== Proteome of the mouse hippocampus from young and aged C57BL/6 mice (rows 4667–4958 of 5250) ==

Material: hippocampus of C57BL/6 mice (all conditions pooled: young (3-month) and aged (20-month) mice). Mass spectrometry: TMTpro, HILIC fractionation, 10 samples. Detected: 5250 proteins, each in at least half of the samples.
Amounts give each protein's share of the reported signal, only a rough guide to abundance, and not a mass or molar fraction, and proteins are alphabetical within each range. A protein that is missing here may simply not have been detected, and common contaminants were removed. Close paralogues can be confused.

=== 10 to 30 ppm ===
Symbol	Protein
Aaas	Aladin
Abhd17b	Alpha/beta hydrolase domain-containing protein 17B
Acot8	Acyl-coenzyme A thioesterase 8
Adgrl2	Adhesion G protein-coupled receptor L2
Agpat1	1-acyl-sn-glycerol-3-phosphate acyltransferase alpha
Aifm2	Ferroptosis suppressor protein 1
Alkbh5/Rsph10b/Zeb2	RNA demethylase ALKBH5
Amfr	E3 ubiquitin-protein ligase AMFR
Anapc4	Anaphase-promoting complex subunit 4
Ankrd13a	Ankyrin repeat domain-containing protein 13A
Ankrd46	Ankyrin repeat domain-containing protein 46
Ankrd49	Ankyrin repeat domain-containing protein 49
Aqr/Itsn2	RNA helicase aquarius
Arhgef25	Rho guanine nucleotide exchange factor 25
Arhgef4	Rho guanine nucleotide exchange factor 4
As3mt	Arsenite methyltransferase
Astn2	Astrotactin-2
Atg4b	Cysteine protease ATG4B
Atp1a4	Sodium/potassium-transporting ATPase subunit alpha-4
Atxn1	Ataxin-1
Atxn3	Ataxin-3
B4galnt1	Beta-1,4 N-acetylgalactosaminyltransferase 1
Bbs2	BBSome complex member BBS2
Bbs7	BBSome complex member BBS7
Bltp3a	Bridge-like lipid transfer protein family member 3A
Borcs6	BLOC-1-related complex subunit 6
Ca7	Carbonic anhydrase 7
Cachd1	VWFA and cache domain-containing protein 1
Cblb	E3 ubiquitin-protein ligase CBL-B
Cbln4	Cerebellin-4
Ccdc127	Coiled-coil domain-containing protein 127
Ccdc149	Coiled-coil domain containing 149
Ccdc9	Coiled-coil domain-containing protein 9
Cd81	CD81 antigen
Cdh4	Cadherin-4
Cdip1	Cell death-inducing p53-target protein 1
Cep97	Centrosomal protein of 97 kDa
Cers1	Ceramide synthase 1
Cers4	Ceramide synthase 4
Chat	Choline O-acetyltransferase
Clasrp	CLK4-associating serine/arginine rich protein
Cldn11	Claudin-11
Clmp	CXADR-like membrane protein
Cnn2	Calponin-2
Cog2	Conserved oligomeric Golgi complex subunit 2
Cog3	Conserved oligomeric Golgi complex subunit 3
Cog7	Conserved oligomeric Golgi complex subunit 7
Col25a1	Collagen alpha-1(XXV) chain
Commd2	COMM domain-containing protein 2
Commd4	COMM domain-containing protein 4
Cox7a2	Cytochrome c oxidase subunit 7A2, mitochondrial
Csmd3	CUB and sushi domain-containing protein 3
Csnk1g1	Casein kinase I isoform gamma-1
Cstf2t	Cleavage stimulation factor subunit 2 tau variant
Ctcf	Transcriptional repressor CTCF
Ctsb	Cathepsin B
Cux1	Homeobox protein cut-like
Cwf19l1	CWF19-like protein 1
Cyp2d22	Cytochrome P450
Cyp46a1	Cholesterol 24-hydroxylase
Dab1	Disabled homolog 1
Ddr1	Epithelial discoidin domain-containing receptor 1
Ddx39a	ATP-dependent RNA helicase DDX39A
Dennd4c	DENN domain-containing protein 4C
Dennd5a	DENN domain-containing protein 5A
Desi1	Desumoylating isopeptidase 1
Dhfr	Dihydrofolate reductase
Dido1	Death-inducer obliterator 1
Dnajc10	DnaJ homolog subfamily C member 10
Dnal1	Dynein axonemal light chain 1
Doc2b	Double C2-like domain-containing protein beta
Dph5	Diphthine methyl ester synthase
Dtd2	D-aminoacyl-tRNA deacylase 2
Dthd1	Death domain containing 1
Dym	Dymeclin
Dzip3	E3 ubiquitin-protein ligase DZIP3
Eepd1	Endonuclease/exonuclease/phosphatase family domain-containing protein 1
Eif4e2	Eukaryotic translation initiation factor 4E type 2
Elac2	Zinc phosphodiesterase ELAC protein 2
Epha5	Ephrin type-A receptor 5
Evi2a	Protein EVI2A
Evi5	Ecotropic viral integration site 5
Fam234a	Protein FAM234A
Fam3c	Protein FAM3C
Fbxw11	F-box/WD repeat-containing protein 11
Fnta	Protein farnesyltransferase/geranylgeranyltransferase type-1 subunit alpha
Focad	Focadhesin
Fuca1	Tissue alpha-L-fucosidase
Fut8	Alpha-(1,6)-fucosyltransferase
Gale	UDP-glucose 4-epimerase
Galnt1/Galnt13	Polypeptide N-acetylgalactosaminyltransferase 1
Galnt17	Polypeptide N-acetylgalactosaminyltransferase 17
Gan	Gigaxonin
Gas8	Dynein regulatory complex subunit 4
Gatc	Glutamyl-tRNA(Gln) amidotransferase subunit C, mitochondrial
Gfm2	Ribosome-releasing factor 2, mitochondrial
Ggt1	Glutathione hydrolase 1 proenzyme
Gnb4	Guanine nucleotide-binding protein subunit beta-4
Gng7	Guanine nucleotide-binding protein G(I)/G(S)/G(O) subunit gamma-7
Golm1	Golgi membrane protein 1
Gpat4	Glycerol-3-phosphate acyltransferase 4
Grb14	Growth factor receptor-bound protein 14
Grik5	Glutamate receptor ionotropic, kainate 5
Grip2	Glutamate receptor interacting protein 2
Gtpbp4	GTP-binding protein 4
H2ac21	Histone H2A type 2-B
Hars2	Histidine--tRNA ligase, mitochondrial
Hlcs	Biotin--protein ligase
Ighg3	Ig gamma-3 chain C region
Igsf11	Immunoglobulin superfamily member 11
Igsf3	Immunoglobulin superfamily member 3
Ilkap	Integrin-linked kinase-associated serine/threonine phosphatase 2C
Irf2bp1	Interferon regulatory factor 2-binding protein 1
Itga7	Integrin alpha-7
Itih5	Inter-alpha-trypsin inhibitor heavy chain H5
Itpr2/Itpr3	Inositol 1,4,5-trisphosphate-gated calcium channel ITPR2
Kcnj16	Inward rectifier potassium channel 16
Kcnk2	Potassium channel subfamily K member 2
Kdsr	3-ketodihydrosphingosine reductase
Kera/Fmod	Keratocan
Kifc2	Kinesin-like protein KIFC2
Klhdc2	Kelch domain-containing protein 2
Klhl11	Kelch-like protein 11
Klhl3	Kelch-like protein 3
Larp7	La-related protein 7
Lclat1	Lysocardiolipin acyltransferase 1
Lias	Lipoyl synthase, mitochondrial
Lifr	Leukemia inhibitory factor receptor
Lingo2	Leucine-rich repeat and immunoglobulin-like domain-containing nogo receptor-interacting protein 2
Lpin2	Phosphatidate phosphatase LPIN2
Lsm8	U6 snRNA-associated Sm-like protein LSm8
Lurap1	Leucine rich adaptor protein 1
Man2b1	Lysosomal alpha-mannosidase
Manf	Mesencephalic astrocyte-derived neurotrophic factor
Map4k2	Mitogen-activated protein kinase kinase kinase kinase 2
Mboat2	Membrane-bound glycerophospholipid O-acyltransferase 2
Mcee	Methylmalonyl-CoA epimerase, mitochondrial
Meaf6	Chromatin modification-related protein MEAF6
Mepce	7SK snRNA methylphosphate capping enzyme
Mettl13	eEF1A lysine and N-terminal methyltransferase
Mipep	Mitochondrial intermediate peptidase
Mllt11	Protein AF1q
Mmab	Corrinoid adenosyltransferase MMAB
Mrpl18	Large ribosomal subunit protein uL18m
Mrpl48	Large ribosomal subunit protein mL48
Mrps11	Small ribosomal subunit protein uS11m
Mrps28	Small ribosomal subunit protein bS1m
Mrtfa	Myocardin-related transcription factor A
mt-Co3/Cerk	Cytochrome c oxidase subunit 3
Mta3	Metastasis-associated protein MTA3
Mtcl1	Microtubule cross-linking factor 1
Mtnd1	NADH-ubiquinone oxidoreductase chain 1
Mtnd4	NADH-ubiquinone oxidoreductase chain 4
Myl6b	Myosin light chain 6B
Naa38	N-alpha-acetyltransferase 38, NatC auxiliary subunit
Naglu	Alpha-N-acetylglucosaminidase
Nasp	Nuclear autoantigenic sperm protein
Ndfip1	NEDD4 family-interacting protein 1
Nipbl	Nipped-B-like protein
Nkrf	NF-kappa-B-repressing factor
Nrbf2	Nuclear receptor-binding factor 2
Nsg1	Neuronal vesicle trafficking-associated protein 1
Nsg2	Neuronal vesicle trafficking-associated protein 2
Nubp1	Cytosolic Fe-S cluster assembly factor NUBP1
Orai2	Protein orai-2
Otub2	Ubiquitin thioesterase OTUB2
Oxnad1	Oxidoreductase NAD-binding domain-containing protein 1
Oxsm	3-oxoacyl-[acyl-carrier-protein] synthase, mitochondrial
Pafah1b3	Platelet-activating factor acetylhydrolase IB subunit alpha1
Pak4	Serine/threonine-protein kinase PAK 4
Papss2	Bifunctional 3'-phosphoadenosine 5'-phosphosulfate synthase 2
Pars2	Probable proline--tRNA ligase, mitochondrial
Pbrm1	Protein polybromo-1
Pcdhga3	Protocadherin gamma A3
Pcdhgb6	Protocadherin gamma B6
Pcdhgc3	Protocadherin gamma-C3
Pcnx3/Pcnx1	Pecanex-like protein 3
Pcsk1	Neuroendocrine convertase 1
Pcyt1a	Choline-phosphate cytidylyltransferase A
Pde8b	High affinity cAMP-specific and IBMX-insensitive 3',5'-cyclic phosphodiesterase 8B
Pelo	Protein pelota homolog
Phaf1	Phagosome assembly factor 1
Pik3ca	Phosphatidylinositol 4,5-bisphosphate 3-kinase catalytic subunit alpha isoform
Pld2	Phospholipase D2
Plg	Plasminogen
Plin4	Perilipin-4
Pllp	Plasmolipin
Plxdc2	Plexin domain-containing protein 2
Pnisr	Arginine/serine-rich protein PNISR
Pold1	DNA polymerase delta catalytic subunit
Pon3	Serum paraoxonase/lactonase 3
Ppil2	RING-type E3 ubiquitin-protein ligase PPIL2
Ppp1r10	Serine/threonine-protein phosphatase 1 regulatory subunit 10
Ppp1r3f	Protein phosphatase 1 regulatory subunit 3F
Ptgs1	Prostaglandin G/H synthase 1
Ptpn6	Tyrosine-protein phosphatase non-receptor type 6
Ptprk	Receptor-type tyrosine-protein phosphatase kappa
Pts	6-pyruvoyl tetrahydrobiopterin synthase
Q8BN57	Protein C3orf33 homolog
Q8VE95	UPF0598 protein C8orf82 homolog
Q922M7	Ashwin
Q9D9H8	Mitochondrial protein C2orf69 homolog
Rab27a	Ras-related protein Rab-27A
Rab31	Ras-related protein Rab-31
Rab9a	Ras-related protein Rab-9A
Raf1	RAF proto-oncogene serine/threonine-protein kinase
Ralgps1	Ras-specific guanine nucleotide-releasing factor RalGPS1
Rasa2	Ras GTPase-activating protein 2
Rbck1	RanBP-type and C3HC4-type zinc finger-containing protein 1
Rbm12b1/Rbm12b2	RNA-binding protein 12B-A
Rbm15b	Putative RNA-binding protein 15B
Reep3	Receptor expression-enhancing protein 3
Rer1	Protein RER1
Rigi	Antiviral innate immune response receptor RIG-I
Rnps1	RNA-binding protein with serine-rich domain 1
Rpgr	X-linked retinitis pigmentosa GTPase regulator
Rpp14	Hydroxyacyl-thioester dehydratase type 2
Rprd2	Regulation of nuclear pre-mRNA domain-containing protein 2
Rps29	Small ribosomal subunit protein uS14
Rrm2b	Ribonucleoside-diphosphate reductase subunit M2 B
Rsf1	Remodeling and spacing factor 1
Sanbr/Gle1	SANT and BTB domain regulator of class switch recombination
Scrib	Protein scribble homolog
Scrn2	Secernin-2
Sec61a2	Protein transport protein Sec61 subunit alpha isoform 2
Serinc5	Serine incorporator 5
Sestd1	SEC14 domain and spectrin repeat-containing protein 1
Sgsm3	Small G protein signaling modulator 3
Shf	Src homology 2 domain containing F
Shtn1	Shootin-1
Sin3a	Paired amphipathic helix protein Sin3a
Sirt3	NAD-dependent protein deacetylase sirtuin-3
Skic2	Superkiller complex protein 2
Slc12a9	Solute carrier family 12 member 9
Slc35g2	Solute carrier family 35 member G2
Slc38a1	Sodium-coupled neutral amino acid symporter 1
Slc5a3	Sodium/myo-inositol cotransporter
Slc7a2	Cationic amino acid transporter 2
Slit3	Slit homolog 3 protein
Slitrk4	SLIT and NTRK-like protein 4
Smpd2	Sphingomyelin phosphodiesterase 2
Snrpd1	Small nuclear ribonucleoprotein Sm D1
Snx25	Sorting nexin-25
Soat1	Sterol O-acyltransferase 1
Spata2l	Spermatogenesis-associated protein 2-like protein
Spats2	Spermatogenesis-associated serine-rich protein 2
Spry2	Protein sprouty homolog 2
Srgap1	SLIT-ROBO Rho GTPase-activating protein 1
Stau1	Double-stranded RNA-binding protein Staufen homolog 1
Stom	Stomatin
Stx18	Syntaxin-18
Sympk	Symplekin
Syne2	Nesprin-2
Taco1	Translational activator of cytochrome c oxidase 1
Tbc1d1	TBC1 domain family member 1
Tbc1d22b	TBC1 domain family, member 22B
Tbc1d4	TBC1 domain family member 4
Tdrd7	Tudor domain-containing protein 7
Tdrp	Testis development-related protein
Tfip11	Tuftelin-interacting protein 11
Thoc5	THO complex subunit 5 homolog
Thra	Thyroid hormone receptor alpha
Timm21	Mitochondrial import inner membrane translocase subunit Tim21
Tmem229a	Transmembrane protein 229A
Tmem245	Transmembrane protein 245
Tnks/Tnks2	Poly [ADP-ribose] polymerase tankyrase-1
Tor1b	Torsin-1B
Tp53bp2	Apoptosis-stimulating of p53 protein 2
Tpd52l1	Tumor protein D53
Trak1	Trafficking kinesin-binding protein 1
Trappc13	Trafficking protein particle complex subunit 13
Trmt10c	tRNA methyltransferase 10 homolog C
Tsc22d2	TSC22 domain family protein 2
Tspan15	Tetraspanin-15
Tssc4	U5 small nuclear ribonucleoprotein TSSC4
Ttc39b	Tetratricopeptide repeat protein 39B
Txndc12	Thioredoxin domain-containing protein 12
Ubac2	Ubiquitin-associated domain-containing protein 2
Ulk2/Ulk1	Serine/threonine-protein kinase ULK2
Unc119	Protein unc-119 homolog A
Usp20	Ubiquitin carboxyl-terminal hydrolase 20
Vps37a	Vacuolar protein sorting-associated protein 37A
Vstm2a	V-set and transmembrane domain-containing protein 2A
Wapl	Wings apart-like protein homolog
Wbp4	WW domain-binding protein 4
Wdr18	WD repeat-containing protein 18
Wdr77	Methylosome protein WDR77
Yaf2/Rybp	YY1-associated factor 2
Zbtb11	Zinc finger and BTB domain-containing protein 11
Zcchc17	Zinc finger CCHC domain-containing protein 17
Zdhhc17	Palmitoyltransferase ZDHHC17
Znf148	Zinc finger protein 148